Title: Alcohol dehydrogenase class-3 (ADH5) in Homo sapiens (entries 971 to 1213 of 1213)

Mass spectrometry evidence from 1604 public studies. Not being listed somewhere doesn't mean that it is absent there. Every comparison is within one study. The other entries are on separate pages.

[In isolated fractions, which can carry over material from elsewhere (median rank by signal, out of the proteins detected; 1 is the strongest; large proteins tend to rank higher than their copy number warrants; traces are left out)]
• JEG-3 cells, extracellular vesicles (Homo sapiens with Zika virus) — rank 330 of 1600 (1 study)
• fetal cortex cerebroids, insoluble extracellular matrix fraction — rank 420 of 2500 (1 study)
• retina, extracellular vesicles — rank 310 of 1300 (1 study)
• blood, depleted of abundant proteins — rank 290 of 1100 (1 study)
• BEAS-2B cells, cytoplasm — rank 550 of 3800 (1 study)
• SW480 cells, culture medium — rank 630 of 5100 (1 study)
• HCT116 cells, extracellular vesicles — rank 310 of 1200 (2 studies, 170 to 450)
• RKO cells, culture medium — rank 430 of 2200 (1 study)
• MDA-MB-231 cells, culture medium — rank 470 of 2700 (3 studies, 220 to 600)
• myotubes, culture medium — rank 460 of 2500 (1 study)
• adipocytes, culture medium — rank 360 of 1600 (1 study)
• HNSCC cell lines, culture medium — rank 500 of 3000 (1 study)
• PANC-1 cells, culture medium — rank 500 of 2800 (1 study)
• liver, low-speed pellet — rank 560 of 3600 (1 study)
• pancreatic stellate cells, culture medium — rank 430 of 2100 (1 study)
• HEK293T cells, REEP5-positive ER membrane vesicles — rank 570 of 3700 (1 study)
• COLO 205 cells, extracellular vesicles — rank 430 of 2100 (1 study)
• HD-MB03 cells, nucleus — rank 440 of 2200 (1 study)
• Brodmann area 39 cortex, sarkosyl-insoluble fraction — rank 340 of 1200 (1 study)
• neutrophils, cytosol — rank 380 of 1500 (1 study)
• HUVEC, culture medium — rank 540 of 3100 (1 study)
• MOLM-13 cells, mitochondria — rank 450 of 2100 (1 study)
• Huh7 cells, culture medium — rank 370 of 1400 (1 study)
• BJ fibroblasts, protein aggregates — rank 380 of 1500 (1 study)
• COLO 205 cells, culture medium — rank 460 of 2200 (1 study)
• pancreatic cancer cell lines, cell surface — rank 590 of 3600 (1 study)
• colorectal cancer cell lines, culture medium — rank 640 of 4100 (1 study)
• Caco-2 cells, culture medium — rank 450 of 2100 (2 studies, 370 to 540)
• neuroblastoma tumoroids, culture medium — rank 350 of 1200 (1 study)
• naive pluripotent stem cells, chromatin — rank 750 of 5600 (1 study)
• MDS-L cells, nucleus — rank 500 of 2400 (1 study)
• hippocampus, lysis buffer extract — rank 680 of 4300 (1 study)
• angular gyrus, Sarkosyl-soluble fraction — rank 660 of 4000 (1 study)
• induced pluripotent stem cells, culture medium — rank 420 of 1600 (1 study)
• brain microvascular endothelial cells, culture medium — rank 430 of 1700 (1 study)
• HPDE cells, culture medium — rank 470 of 2000 (1 study)
• iPSC-derived astrocytes, extracellular vesicles — rank 640 of 3600 (1 study)
• dental pulp stem cells, culture medium — rank 510 of 2300 (1 study)
• foreskin fibroblasts, nucleus — rank 710 of 4500 (1 study)
• JEG-3 cells, extracellular vesicles — rank 430 of 1600 (1 study)
• bone marrow mesenchymal stromal cells, culture medium — rank 480 of 1900 (1 study)
• MOLM-14 cells, extracellular vesicles — rank 580 of 2800 (1 study)
• liver, microsomes — rank 710 of 3800 (1 study)
• bronchoalveolar lavage fluid, depleted of abundant proteins — rank 480 of 1700 (1 study)
• SiHa cells, cytoplasm — rank 540 of 2200 (1 study)
• NLF cells, plasma membrane — rank 790 of 4300 (1 study)
• HS-5 cells, culture medium — rank 520 of 1900 (1 study)
• SH-SY5Y cells, plasma membrane — rank 820 of 4600 (1 study)
• LoVo cells, culture medium — rank 570 of 2100 (1 study)
• MDA-MB-231 cells, sheddome supernatant — rank 560 of 2100 (1 study)
• MCF-7 cells, extracellular vesicles — rank 610 of 2400 (2 studies, 520 to 700)
• fibroblasts, mitochondria-enriched membranes — rank 690 of 3100 (1 study)
• HEK293 cells, culture medium — rank 630 of 2500 (1 study)
• glomerulus, cellular fraction — rank 610 of 2300 (1 study)
• glioblastoma cells, culture medium — rank 620 of 2300 (2 studies, 590 to 640)
• MCF10A cells, extracellular vesicles — rank 580 of 2100 (1 study)
• HCT116 cells, membranes — rank 790 of 3800 (1 study)
• ascites, extracellular vesicles — rank 700 of 2900 (1 study)
• LAPC-4 cells, extracellular vesicles — rank 980 of 5600 (1 study)
• iPSC-derived astrocytes, extracellular vesicles (Homo sapiens with JC polyomavirus) — rank 790 of 3600 (1 study)
• neuroblastoma xenograft, plasma membrane — rank 860 of 4300 (1 study)
• apoptotic bodies, extracellular vesicles — rank 640 of 2200 (1 study)
• HT-29 cells, culture medium — rank 620 of 2200 (1 study)
• 16HBE14o- cells, microvesicles (Homo sapiens with Mycobacteroides abscessus) — rank 910 of 4500 (1 study)
• ASC52telo cells, extracellular vesicles — rank 830 of 3700 (1 study)
• IMR-90 cells, insoluble fraction — rank 1200 of 7300 (1 study)
• brain, sarkosyl-insoluble fraction — rank 700 of 2500 (1 study)
• MIA PaCa-2 cells, culture medium — rank 710 of 2600 (2 studies, 700 to 720)
• induced pluripotent stem cells, mitochondria-enriched membranes — rank 810 of 3300 (1 study)
• T128 cells, cell surface — rank 740 of 2800 (1 study)
• trophectoderm stem cells, extracellular vesicles — rank 680 of 2300 (1 study)
• brain white matter, myelin — rank 990 of 4600 (1 study)
• BLaER1 cells, chromatin — rank 1000 of 4800 (1 study)
• virions (Zaire ebolavirus with Homo sapiens) — rank 860 of 3300 (1 study)
• IMR-5 cells, plasma membrane — rank 1000 of 4500 (1 study)
• HCT116 cells, nucleus — rank 930 of 3500 (1 study)
• NBL-S cells, plasma membrane — rank 1100 of 4800 (1 study)
• colorectal cancer organoids, culture medium — rank 960 of 3700 (1 study)
• vascular smooth muscle cells, extracellular vesicles — rank 1000 of 3900 (1 study)
• blood plasma, depleted of abundant proteins — rank 1000 of 3900 (2 studies, 830 to 1300)
• HEK293 cells, soluble fraction — rank 1100 of 4300 (1 study)
• K562 cells, lysosomal insoluble fraction — rank 1000 of 3600 (1 study)
• HEK293T cells, extracellular vesicles — rank 1100 of 4200 (1 study)
• U2OS cells, mitochondria-enriched membranes — rank 1100 of 3900 (1 study)
• hippocampus, RIPA buffer extract — rank 1200 of 4200 (1 study)
• angular gyrus, sarkosyl-insoluble fraction — rank 1700 of 7500 (1 study)
• NB-EBC1 cells, plasma membrane — rank 1400 of 5000 (1 study)
• cerebral cortex, synaptoneurosomes — rank 1500 of 5400 (1 study)
• metastatic melanoma tissue, extracellular vesicles — rank 1600 of 6000 (1 study)
• A549 cells, late endosomes (Homo sapiens with Influenza A virus) — rank 2000 of 7200 (1 study)

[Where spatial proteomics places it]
• cytosol — U2OS cells, Flp-In 293 cells, HFFF2 cells, HEK293 cells, SGBS adipocytes, SGBS preadipocytes, iNeurons, iPSC-CMs, CFBE41o- cells, A549 cells
• dense cytosol — MRC-5 cells, fibroblasts
• cytoplasm — MRC-5 cells, fibroblasts

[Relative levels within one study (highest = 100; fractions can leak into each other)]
• kidney cancer cell lines 100, autonomic ganglia cancer cell lines 97, pleura cancer cell lines 86, thyroid cancer cells 81, down to biliary tract cancer cell lines 36
• MDA-MB-231 cells 100, BT-549 cells 96, MDA-MB-468 cells 75, HCC2157 cells 72, down to HCC1937 cells 54
• hepatocytes 100, hepatic stellate cells 27, liver sinusoidal endothelial cells 16, Kupffer cells 9
• induced pluripotent stem cells 100, RKO cells 74, HT-29 cells 55
• Kasumi-1 cells 100, EOL-1 cells 97, SET-2 cells 85, Mono-Mac-6 cells 79, down to SD-1 cells 45
• ALL-SIL cells 100, BE-13 cells 91, HPB-ALL cells 88, RPMI-8402 cells 83, down to TANOUE cells 40
• TT cells 100, SU.86.86 cells 70, COR-L24 cells 63, KYSE-270 cells 44
• AsPC-1 cells 100, MIA PaCa-2 cells 91, Hs 766T cells 72, PL45 cells 49
• foreskin fibroblasts 100, embryonic stem cells 65, 2102Ep cells 45
• MKN cells 100, HFE cells 95, NUGC cells 24
• HepG2 cells 100, PLC/PRF/5 cells 79, HuH-1 cells 64, Huh7 cells 62, down to HuH-6 cells 28
• AsPC-1 cells 100, SW1990 cells 79, Panc 10.05 cells 49, HPAC cells 46, down to MIA PaCa-2 cells 18
• HepG2 cells 100, K562 cells 75, Jurkat cells 64, U2OS cells 61, down to HEK293 cells 25
• HepG2 cells 100, PLC/PRF/5 cells 79, HuH-1 cells 64, Huh7 cells 62, down to Huh-6 cells 28
• pancreatic stellate cells 100, PANC-1 and stellate cell co-culture 56, PANC-1 cells 41
• SK-OV-3 cells 100, NIH:OVCAR-3 cells 73, KURAMOCHI cells 66, IGROV1 cells 62, down to ES-2 cells 30
• gastric tumor stroma 100, gastric tumor tissue immune cells 43, gastric tumor tissue 11
• fractions of neural stem cells: whole 100, cytosol 95, nucleus 24
• fractions of HEK293T cells: whole 100, microsomes 71, SEC61b-positive ER membrane vesicles 55

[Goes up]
• actinomycin D + nutlin-3a vs untreated [human A549 lung carcinoma cells (lysate)]: 2.3x (n=3)
• osteogenic induction for 14 days vs growth medium (day 0), mock control cells [human ASC/TERT1 adipose-derived mesenchymal stem cells carrying an empty vector]: 1.5x (n=3)
• SARS-CoV-2 infection (24 h) vs mock [human Calu-3 cells]: 2.2x (n=3)
• TWS119 (7 µmol/L) vs DMSO [chronically stimulated human primary CD8+ T cells expanded in culture]: 1.5x (n=3)
• day 70 vs day 0 of differentiation [human cerebral organoids derived from stem cells]: 1.3x (n=4)
• day 120 vs day 0 of differentiation [human cerebral organoids derived from stem cells]: 1.4x (n=4)
• cortical organoids (IDMA medium) vs undifferentiated iPSCs [10-week cortical organoids differentiated from human induced pluripotent stem cells vs human induced pluripotent stem cells (UCLiOO017-A-1 line)]: 1.8x (n=3)
• cortical organoids (BrainPhys medium) vs undifferentiated iPSCs [10-week cortical organoids differentiated from human induced pluripotent stem cells vs human induced pluripotent stem cells (UCLiOO017-A-1 line)]: 1.9x (n=3)
• Barrett's esophagus vs normal esophagus [esophageal biopsies from humans]: 5.1x (n=5)
• eosinophilic esophagitis vs healthy control [esophageal epithelial biopsies from adults]: 2.1x (n=10)
• CSC-enriched spheroids in serum-free 3D culture vs adherent parental cells in serum-containing medium [human HCT116 colorectal cancer cells]: 1.9x (n=3)
• MG132 vs DMSO in cysteine-free medium [human HEK293T cells]: 1.7x (n=4)
• 5 uM alpha-amanitin (24 h) vs DMSO control [secretome (conditioned medium) of human Huh-7 cells]: 1.3x (n=2)
• day 7 vs day 0 of differentiation [human imBMEP-A immortalized bone marrow erythroid progenitor cells]: 1.7x (n=8)
• day 60 vs day 5 of maturation, wild type [human iPSC-derived cardiomyocytes]: 2.7x (n=3)
• apical-out suspension culture vs Matrigel culture, both in differentiation medium for 6 days [human jejunal enteroids derived from adult stem cells]: 1.9x (n=4)
• ATP6V1E1 knockdown vs non-targeting control [lysosomes isolated by Lyso-IP from human K562 CRISPRi cells (total lysosomal extract)]: 1.7x (n=3)
• day 15 of differentiation vs day 0, wild type [human LUHMES cells differentiated towards neurons in culture]: 1.9x (n=3)
• fibrotic honeycomb airways vs non-fibrotic control airways [airway cells laser-microdissected from human lung tissue sections]: 1.7x (n=6)
• M2a (M-CSF, then IL-4 and IL-13) vs M1 (GM-CSF, then LPS and IFN-γ) [primary human monocyte-derived macrophages differentiated in vitro from blood CD14+ monocytes]: 3.2x (n=4)
• M2c (M-CSF, then IL-10) vs M1 (GM-CSF, then LPS and IFN-γ) [primary human monocyte-derived macrophages differentiated in vitro from blood CD14+ monocytes]: 3.2x (n=4)
• cisplatin-induced drug-resistant cells vs parental [single human PC3 prostate cancer cells]: 3.3x (n=72)
• day 8 vs day 0 of neuronal induction, 2D culture [human ReNcell neural stem cells differentiated into neurons]: 1.6x (n=2)
• day 18 vs day 0 of neuronal induction, 2D culture [human ReNcell neural stem cells differentiated into neurons]: 1.7x (n=2)
• differentiated vs undifferentiated, wild type [human SH-SY5Y neuroblastoma cells]: 1.5x (n=3)
• semantic dementia vs non-demented controls [laser-microdissected grey matter of temporal cortex from human post-mortem brain]: 1.9x (n=22)
• early-onset Alzheimer's disease vs age-matched cognitively unimpaired younger controls [post-mortem middle temporal lobe grey matter from human donors]: 2.1x (n=11)
• U266 EVs vs MM.1s EVs [extracellular vesicles from human U266 multiple myeloma cells vs extracellular vesicles from human MM.1s multiple myeloma cells]: 4.2x (n=3)
• MS chronic inactive lesion vs control white matter [laser-microdissected formalin-fixed post-mortem human brain tissue]: 3.9x (n=3)
• MS chronic inactive lesion vs MS periplaque white matter [laser-microdissected formalin-fixed post-mortem human brain tissue]: 2.5x (n=3)

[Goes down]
• 22Rv1 prostate cancer cells vs benign RWPE-1 cells, both in MEM [human 22Rv1 prostate cancer cells vs human RWPE-1 benign prostate epithelial cells]: 1.7x (n=3)
• adrenocortical tumour vs normal adrenal tissue [adrenal gland tissue from children]: 1.6x (n=32)
• about 31-33 weeks vs about 26 weeks of gestation [albumin-depleted amniotic fluid from pregnant women]: 1.3x (n=7)
• term vs second trimester gestation [extracellular vesicles isolated from human amniotic fluid]: 2.1x (n=6)
• HIV-1 and SARS-CoV-2 co-infection vs mock [primary human brain astrocytes cultured from healthy cortical tissue]: 1.5x (n=3)
• EBV infection (2 days) vs uninfected [primary B cells isolated from human peripheral blood and cultured]: 1.5x (n=3)
• EBV infection (4 days) vs uninfected [primary B cells isolated from human peripheral blood and cultured]: 2x (n=3)
• EBV infection (7 days) vs uninfected [primary B cells isolated from human peripheral blood and cultured]: 2x (n=3)
• EBV infection (14 days) vs uninfected [primary B cells isolated from human peripheral blood and cultured]: 1.8x (n=3)
• EBV infection (28 days) vs uninfected [primary B cells isolated from human peripheral blood and cultured]: 1.8x (n=3)
• triple-negative breast tumor vs matched adjacent non-tumor tissue [surgically resected breast tissue from patients with triple-negative breast cancer]: 2x (n=9)
• complicated lesion vs atheromatous plaque [human carotid artery tissue]: quantified only in Atheroma (n=5)
• 96 h after BCR stimulation vs before stimulation [primary chronic lymphocytic leukemia B cells from peripheral blood of patients, cultured ex vivo]: 1.9x (n=6)
• colon tumour vs non-tumour mucosa [extracellular vesicles isolated from the interstitium of human colon tissue]: 1.9x (n=10)
• primary colorectal cancer tumour vs normal colon tissue [formalin-fixed paraffin-embedded tissue from colorectal cancer patients]: 1.9x (n=16)
• colorectal cancer tumor vs adjacent normal tissue [colon tissue from colorectal cancer patients]: 1.7x (n=45)
• colorectal adenocarcinoma vs matched benign colonic mucosa [colorectal adenocarcinoma tissue of colorectal cancer patients vs colonic mucosa of colorectal cancer patients]: 1.8x (n=15)
• toxic epidermal necrolysis vs healthy skin [pan-cytokeratin-positive keratinocytes laser-microdissected from FFPE skin biopsies of people]: 1.8x (n=5)
• neoplastic parenchyma vs histologically healthy acinar parenchyma [microdissected parenchymal regions of pancreas from pancreatic ductal adenocarcinoma patients]: 2.4x (n=9)
• serum-free substitute vs fetal bovine serum at seeding, 1 week culture [3D spheroids of primary human hepatocytes]: 1.6x (n=4)
• HCMV infection (48 h) vs mock, in wild-type cells [human HFF-1 foreskin fibroblasts]: 1.5x (n=4)
• HCMV infection (72 h) vs mock, in wild-type cells [human HFF-1 foreskin fibroblasts]: 1.8x (n=4)
• HCMV infection (72 h) vs mock, in ZAP knockout cells [human HFF-1 foreskin fibroblasts]: 1.5x (n=4)
• MG132 (from 2 h after infection) vs no MG132, in vaccinia virus infection at 12 h [human HFFF-TERT fibroblasts]: 1.4x (n=3)
• Ngn2-induced neurons (18 days) vs hiPSCs [human hiPSC-derived Ngn2-induced neurons vs human hiPSCs]: 1.5x (n=2)
• day 1 vs day 0 of neuronal differentiation [H9 human embryonic stem cells differentiating into induced neurons by NGN2 induction]: 1.3x (n=2)
• day 2 vs day 0 of neuronal differentiation [H9 human embryonic stem cells differentiating into induced neurons by NGN2 induction]: 1.4x (n=2)
• day 4 vs day 0 of neuronal differentiation [H9 human embryonic stem cells differentiating into induced neurons by NGN2 induction]: 1.4x (n=2)
• day 6 vs day 0 of neuronal differentiation [H9 human embryonic stem cells differentiating into induced neurons by NGN2 induction]: 1.4x (n=2)
• day 40 neurons vs undifferentiated iPSCs [human iPSC-derived NGN2-induced glial-free excitatory neurons (igNeurons) differentiated from iPSCs]: 1.9x (n=3)
• aneurysm tissue without thrombus vs control aorta [infrarenal abdominal aorta tissue from human adults]: 5.1x (n=5)
• day 5 vs day 0 of doxycycline-induced NGN3 differentiation [human NGN3-inducible iPSC-derived neurons (NGN3m line) differentiated in culture]: 1.7x (n=3)
• day 7 of differentiation vs day 0 iPSCs [human Ff-I01 iPSCs differentiated into hepatocyte-like cells in 2D culture]: 2.8x (n=3)
• day 9 of differentiation vs day 0 iPSCs [human Ff-I01 iPSCs differentiated into hepatocyte-like cells in 2D culture]: 2.4x (n=3)
• day 11 of differentiation vs day 0 iPSCs [human Ff-I01 iPSCs differentiated into hepatocyte-like cells in 2D culture]: 2.4x (n=3)
• day 13 of differentiation vs day 0 iPSCs [human Ff-I01 iPSCs differentiated into hepatocyte-like cells in 2D culture]: 2x (n=3)
• day 17 of differentiation vs day 0 iPSCs [human Ff-I01 iPSCs differentiated into hepatocyte-like cells in 2D culture]: 3.7x (n=2)
• hepatocellular carcinoma tumor vs adjacent non-tumor tissue [liver tissue from patients with hepatocellular carcinoma]: 2.2x (n=124)
• hepatocellular carcinoma tumor vs matched adjacent non-tumor tissue [liver tissue of hepatocellular carcinoma patients]: 2.1x (n=8)
• lymphocyte-rich hepatocellular carcinoma vs adjacent normal tissue [formalin-fixed paraffin-embedded liver tissue from patients with hepatocellular carcinoma]: 1.9x (n=13)
• hepatocellular carcinoma tumor vs adjacent non-tumorous liver [immune cell-depleted cell pellets (tumor, hepatocyte and stromal cells) from liver tissue of patients with hepatocellular carcinoma]: 2.1x (n=29)
• severe alcohol-related hepatitis vs healthy liver [RIPA-soluble protein fraction of human liver tissue]: 1.9x (n=11)
• alcohol-related cirrhosis vs healthy liver [RIPA-soluble protein fraction of human liver tissue]: 1.5x (n=11)
• lung adenocarcinoma vs matched adjacent normal lung [surgically resected lung tissue from lung adenocarcinoma patients]: 1.5x (n=22)
• formalin-fixed paraffin-embedded vs fresh frozen preservation [WHO grade I meningioma tumour tissue from patients]: 1.7x (n=8)
• crenolanib vs PDGFB [conditioned medium of human pancreatic stellate cells]: 1.8x (n=3)
• retinoic acid in 10% FBS for 6 days vs undifferentiated [human SH-SY5Y neuroblastoma cells]: 1.6x (n=3)
• 2 days after wounding vs 1 day after wounding [full-thickness skin biopsies from leg wounds of healthy older adults]: 1.4x (n=14)
• 7 days after wounding vs 1 day after wounding [full-thickness skin biopsies from leg wounds of healthy older adults]: 1.5x (n=14)
• SW620 vs SW480 cells [human SW620 colorectal adenocarcinoma cells vs human SW480 colorectal adenocarcinoma cells]: 1.4x (n=3)
• TNF plus cycloheximide (24 h) vs before treatment [culture supernatant of human THP-1 cells]: 1.7x (n=4)
• squamous cell carcinoma vs basal cell carcinoma [tumour interstitial fluid from human skin tumour biopsies]: 2.2x (n=7)
• TBXT-inhibiting DARPin D4 vs control DARPin E3_5, both with non-targeting sgRNA [human UM-Chor1 chordoma cells expressing Cas9]: 1.8x (n=3)
• recipients 1 year after transplantation vs donors before transplantation [urine of people in living kidney transplantation]: 1.9x (n=4)

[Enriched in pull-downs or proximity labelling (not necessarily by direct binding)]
• RUNX1 Leu276 peptide pull-down vs beads only [synthetic peptide pull-downs from human A375 melanoma cell lysate]: 2.3x (n=3)
• extracellular vesicles vs conditioned medium [extracellular vesicles from primary human adipose-derived stem/stromal cells cultured in serum-free medium vs conditioned medium of primary human adipose-derived stem/stromal cells cultured in serum-free medium]: quantified only in ASC vesicles (n=3)
• anti-RBPMS pull-down vs IgG control [immunoprecipitates from human embryonic stem cells]: quantified only in RBPMS IP (n=3)
• APEX2-ULK1 vs APEX2 alone, both with non-targeting siRNA [APEX2 proximity-labelling streptavidin pull-downs from human HEK293 Flp-In T-REx cells]: quantified only in APEX2-ULK1, control siRNA (n=3)
• alkyne probe ABP816 pull-down vs DMSO [streptavidin pull-downs of probe-labelled HEK293 cell lysate]: quantified only in Probe ABP816 (n=3)
• alkyne probe ABP865 pull-down vs DMSO [streptavidin pull-downs of probe-labelled HEK293 cell lysate]: quantified only in Probe ABP865 (n=3)
• Flag-p62 pull-down vs empty vector pull-down [anti-Flag pull-downs from human HEK293T cells]: 9.4x (n=3)
• hydroxylamine-treated vs no-hydroxylamine control, oleic acid-treated cells [acyl-biotin exchange pull-downs from human umbilical vein endothelial cells (HUVEC)]: quantified only in OA +HA (n=2)
• endocytosed biotinylated capture vs control capture, hypoxia [streptavidin pull-downs from patient-derived glioblastoma culture U3047MG]: 3.8x (n=3)
• endocytosed biotinylated capture vs control capture, hypoxia [streptavidin pull-downs from patient-derived glioblastoma culture U3017MG]: 5.7x (n=3)

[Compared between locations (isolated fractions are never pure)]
• embryonal carcinoma cells vs foreskin fibroblasts [Homo sapiens]: 2.1x lower (n=3)
• primary adipocytes vs stromal vascular fraction [Homo sapiens]: 1.7x higher (n=7)
• density fraction 4 (endo-lysosomal-enriched EVs) vs fraction 1 (plasma membrane-enriched EVs) [extracellular vesicles isolated by density gradient from postmortem brain tissue of individuals with Alzheimer's disease]: 2.3x lower (n=8)
• density fraction 7 (mitochondria-enriched EVs) vs fraction 4 (endo-lysosomal-enriched EVs) [extracellular vesicles isolated by density gradient from postmortem brain tissue of individuals with Alzheimer's disease]: 1.6x lower (n=8)
• density fraction 8 vs fraction 1 [extracellular vesicles isolated by density gradient from postmortem brain tissue of individuals with Alzheimer's disease]: 3.3x lower (n=5)
• CAF secretome vs colorectal cancer cell secretome [Homo sapiens culture medium]: 1.5x higher (n=9)
• cancer-associated fibroblasts vs cancer cell lines [Homo sapiens]: 1.9x higher (n=3)
• nucleus vs cytosol, resting cells [Homo sapiens CD4+ T cells]: 4.2x lower (n=3)
• membrane/organelle fraction vs cytosol, resting cells [Homo sapiens CD4+ T cells]: 3.8x lower (n=3)
• isolated cerebral vessels vs bulk cortical tissue [cortical brain tissue of healthy adult humans]: 6x lower (n=4)
• nucleus vs cytoplasm in mock-infected cells [Homo sapiens cultured cells]: 11x lower (n=4)
• cultured fibroblasts vs cultured keratinocytes [Homo sapiens]: 3.6x lower (n=5)
• embryonic stem cells vs foreskin fibroblasts [Homo sapiens]: 1.5x lower (n=3)
• epithelium overlying fibroblastic foci vs IPF alveoli [laser-capture microdissected formalin-fixed lung tissue from humans]: 2.4x higher (n=11)
• fibroblasts vs embryonic stem cells [Homo sapiens]: 2.3x lower (n=3)
• fibroblastic foci vs IPF alveoli [laser-capture microdissected formalin-fixed lung tissue from humans]: 7.2x higher (n=12)
• nuclear vs cytoplasmic fraction, mock-infected [Homo sapiens foreskin fibroblasts]: 6.6x lower (n=3)
• tumor cell regions vs cancer-associated fibroblast regions [Homo sapiens]: 8.4x lower (n=3)
• HCT116 vs HCT15 cells, both with BSA vehicle [Homo sapiens]: 1.9x higher (n=6)
• nuclear fraction vs cytoplasmic fraction [Homo sapiens HEK293F cells]: 9.5x lower (n=4)
• hepatic stellate cells vs hepatocytes [Homo sapiens]: 3.4x lower (n=3)
• HepG2 cells vs PH5CH hepatocytes [Homo sapiens]: 3x higher (n=3)
• HT-29 cells vs iPSCs [Homo sapiens]: 1.8x lower (n=3)
• HUVECs vs iPSCs [Homo sapiens]: 2.3x lower (n=3)
• hiPS cells vs HEK293 cells, both carrying inducible KRAB-dCas9 [Homo sapiens]: 2.7x higher (n=3)
• KURAMOCHI vs CAOV3 cells [Homo sapiens]: 1.5x higher (n=6)
• liver sinusoidal endothelial cells vs hepatocytes [Homo sapiens]: 6.2x lower (n=3)
• monocytes vs CD8+ T cells [Homo sapiens]: 3x lower (n=4)
• nucleus vs whole cell input [human neural stem cells]: 3.7x lower (n=4)
• nucleus vs cytosol [human neural stem cells]: 3.9x lower (n=4)
• stroma vs tumor epithelium [Homo sapiens]: 2.2x higher (n=15)
• PC3 vs 22RV1 cells, both vehicle controls in full medium [Homo sapiens]: 2.8x higher (n=2)
• RKO cells vs iPSCs [Homo sapiens]: 1.3x lower (n=3)
• SCC-25 cells vs HSC-6 cells [Homo sapiens]: 1.8x higher (n=3)
• small membrane-bound remnants vs cell lysate [human SW480 colorectal cancer cells]: 1.7x higher (n=3)
• fibroblast-like synoviocytes vs mesenchymal stromal cells [Homo sapiens]: 1.7x higher (n=5)
• white matter vs cortex in control brain [laser-microdissected formalin-fixed post-mortem human brain tissue]: 1.9x higher (n=3)